Title: Canis lupus Adipogenesis regulatory factor (ADIRF)

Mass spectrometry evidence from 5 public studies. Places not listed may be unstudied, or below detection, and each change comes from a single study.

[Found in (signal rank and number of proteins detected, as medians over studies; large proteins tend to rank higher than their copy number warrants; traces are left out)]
• endothelial colony-forming cells — #510 of 7200 (1 study)
• MDCK cells (Canis lupus familiaris with Influenza A virus) — #580 of 1300 (1 study)
• cerebrospinal fluid — #530 of 1000 (1 study)
• SI-6 cells (Canis lupus familiaris with Influenza A virus) — #640 of 1300 (1 study)

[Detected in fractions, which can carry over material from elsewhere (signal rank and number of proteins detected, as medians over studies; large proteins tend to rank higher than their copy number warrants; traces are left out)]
• MDCK cells, extracellular vesicles — #210 of 780 (1 study)

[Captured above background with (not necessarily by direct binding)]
• streptavidin pull-downs from canine MDCK cells stably expressing OSBP-TurboID-HA vs streptavidin pull-downs from wild-type canine MDCK cells without TurboID | OSBP-TurboID vs wild-type cells without TurboID | quantified only in DMSO (n=3)